## SF3A1 Splicing factor 3a subunit 1 in Equus caballus

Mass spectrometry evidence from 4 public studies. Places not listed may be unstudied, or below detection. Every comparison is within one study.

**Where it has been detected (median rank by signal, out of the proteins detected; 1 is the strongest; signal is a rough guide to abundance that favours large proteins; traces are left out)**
- myofibroblasts — #460 of 3200 (1 study)
- superficial digital flexor tendon — #1300 of 4600 (1 study)
- endometrium — #1000 of 2000 (1 study)
- common digital extensor tendon — #1400 of 3800 (1 study)
- right atrium — #1600 of 4800 (1 study)
- deep digital flexor tendon — #1500 of 3900 (1 study)
- right ventricle — #1600 of 4600 (1 study)
- left ventricle — #1700 of 4500 (1 study)
- left atrium — #1800 of 4500 (1 study)